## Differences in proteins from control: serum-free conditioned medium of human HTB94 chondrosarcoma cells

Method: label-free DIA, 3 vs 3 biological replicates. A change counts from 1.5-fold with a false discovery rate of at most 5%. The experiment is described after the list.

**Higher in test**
• GLT8D1 Glycosyltransferase 8 domain-containing protein 1 [Q68CQ7] | 3.4-fold, 3/3 agree, q=0.02
• LEFTY1 Left-right determination factor 1 [O75610] | 3.2-fold, 3/3 agree, q=0.03
• MET Hepatocyte growth factor receptor [P08581] | 3-fold, 3/3 agree, q=0.004
• CCL24 C-C motif chemokine 24 [O00175] | 2.6-fold, 3/3 agree, q=0.04
• MMP1 Interstitial collagenase [P03956] | 2.6-fold, 3/3 agree, q=0.009
• ANGPTL2 Angiopoietin-related protein 2 [Q9UKU9] | 2.3-fold, 3/3 agree, q=0.003
• CTSB Cathepsin B [P07858] | 2.2-fold, 3/3 agree, q=0.03
• EPM2AIP1 EPM2A-interacting protein 1 [Q7L775] | 2.1-fold, 3/3 agree, q=0.009
• AKT1 RAC-alpha serine/threonine-protein kinase [P31749] | 2.1-fold, 3/3 agree, q=0.02
• TOR4A Torsin-4A [Q9NXH8] | 2.1-fold, 3/3 agree, q=0.05
• CDK4 Cyclin-dependent kinase 4 [P11802] | 2.1-fold, 3/3 agree, q=0.04
• JAG1 Protein jagged-1 [P78504] | 2.1-fold, 3/3 agree, q=0.05
• SPP1 Osteopontin [P10451] | 2.1-fold, 3/3 agree, q=0.03
• GNS N-acetylglucosamine-6-sulfatase [P15586] | 2-fold, 3/3 agree, q=0.02
• PTPRF Receptor-type tyrosine-protein phosphatase F [P10586] | 2-fold, 3/3 agree, q=0.03
• STC1 Stanniocalcin-1 [P52823] | 2-fold, 3/3 agree, q=0.009
• FN1 Fibronectin [P02751] | 2-fold, 3/3 agree, q=0.03
• EPHB6 Ephrin type-B receptor 6 [O15197] | 2-fold, 3/3 agree, q=0.004
• CPQ Carboxypeptidase Q [Q9Y646] | 1.9-fold, 3/3 agree, q=0.04
• PIP4K2A Phosphatidylinositol 5-phosphate 4-kinase type-2 alpha [P48426] | 1.9-fold, 3/3 agree, q=0.04
• FURIN Furin [P09958] | 1.9-fold, 3/3 agree, q=0.05
• PPT2 Lysosomal thioesterase PPT2 [Q9UMR5] | 1.9-fold, 3/3 agree, q=0.009
• SPOCK1 Testican-1 [Q08629] | 1.8-fold, 3/3 agree, q=0.04
• LNPEP Leucyl-cystinyl aminopeptidase [Q9UIQ6] | 1.8-fold, 3/3 agree, q=0.01
• ADAM19 Disintegrin and metalloproteinase domain-containing protein 19 [Q9H013] | 1.8-fold, 3/3 agree, q=0.009
• NEU1 Sialidase-1 [Q99519] | 1.8-fold, 3/3 agree, q=0.01
• SERPINE2 Glia-derived nexin [P07093] | 1.7-fold, 3/3 agree, q=0.05
• PLBD2 Putative phospholipase B-like 2 [Q8NHP8] | 1.7-fold, 3/3 agree, q=0.05
• VEGFB Vascular endothelial growth factor B [P49765] | 1.7-fold, 3/3 agree, q=0.05
• CRK Adapter molecule crk [P46108] | 1.6-fold, 3/3 agree, q=0.009
• CIRBP Cold-inducible RNA-binding protein [Q14011] | 1.6-fold, 3/3 agree, q=0.009
• CTSA Lysosomal protective protein [P10619] | 1.6-fold, 3/3 agree, q=0.04
• TSC22D1 TSC22 domain family protein 1 [Q15714] | 1.6-fold, 3/3 agree, q=0.04
• SCPEP1 Retinoid-inducible serine carboxypeptidase [Q9HB40] | 1.5-fold, 3/3 agree, q=0.04
• CEMIP2 Cell surface hyaluronidase CEMIP2 [Q9UHN6] | 1.5-fold, 3/3 agree, q=0.02
• PTPN1 Tyrosine-protein phosphatase non-receptor type 1 [P18031] | 1.5-fold, 3/3 agree, q=0.02
• WNT5B Protein Wnt-5b [Q9H1J7] | 1.5-fold, 3/3 agree, q=0.04

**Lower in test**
• HAPLN1 Hyaluronan and proteoglycan link protein 1 [P10915] | 2.9-fold, 3/3 agree, q=0.004
• COL1A1 Collagen alpha-1(I) chain [P02452] | 2.5-fold, 3/3 agree, q=0.004
• SLC39A10 Zinc transporter ZIP10 [Q9ULF5] | 2.2-fold, 3/3 agree, q=0.008
• PPAT Amidophosphoribosyltransferase [Q06203] | 1.9-fold, 3/3 agree, q=0.004
• PPT1 Palmitoyl-protein thioesterase 1 [P50897] | 1.7-fold, 3/3 agree, q=0.03
• LUM Lumican [P51884] | 1.6-fold, 3/3 agree, q=0.03
• NOG Noggin [Q13253] | 1.6-fold, 3/3 agree, q=0.02
• PNMA5 Paraneoplastic antigen-like protein 5 [Q96PV4] | 1.5-fold, 3/3 agree, q=0.009

The comparison: ADAM15 siRNA knockdown vs non-targeting control siRNA. ADAM15 is a membrane-anchored disintegrin-metalloproteinase that is thought to help maintain cartilage, but its substrates are poorly known. In chondrocyte-like HTB94 (SW1353) chondrosarcoma cells, ADAM15 was silenced with siRNA and compared with cells given a non-targeting siRNA. Proteins released into serum-free conditioned medium were then measured to look for shed or otherwise altered secreted proteins.

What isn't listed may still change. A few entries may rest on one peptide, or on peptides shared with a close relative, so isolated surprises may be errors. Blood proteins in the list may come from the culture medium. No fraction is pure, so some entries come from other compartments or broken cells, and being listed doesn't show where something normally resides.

Knockdown cells released more of the collagenase MMP1 and of lysosomal and catabolic enzymes such as cathepsin B, N-acetylglucosamine-6-sulfatase, sialidase-1 and PPT2. They released less of the extracellular matrix components HAPLN1, collagen I and lumican. ADAM15 itself was barely detected after knockdown, but only a single siRNA was used, so off-target effects cannot be excluded.